## hnRNP, Uncharacterized protein, isoform B in Drosophila melanogaster

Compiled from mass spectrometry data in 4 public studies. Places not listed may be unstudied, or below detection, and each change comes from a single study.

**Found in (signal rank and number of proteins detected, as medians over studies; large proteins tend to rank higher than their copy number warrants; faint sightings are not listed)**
• flight muscle; no. 940 of 2200 (1 study)
• head; no. 1600 of 3800 (1 study)

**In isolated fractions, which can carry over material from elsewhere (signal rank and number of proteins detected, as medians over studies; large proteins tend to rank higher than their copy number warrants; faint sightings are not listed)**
• L2-4 cells, final pellet; no. 300 of 3300 (1 study)
• Kc167 cells, nucleus; no. 590 of 3600 (1 study)
• L2-4 cells, chromatin; no. 830 of 3400 (1 study)
• L2-4 cells, cytoplasm; no. 870 of 3300 (1 study)
• L2-4 cells, soluble nuclear extract; no. 1000 of 3800 (1 study)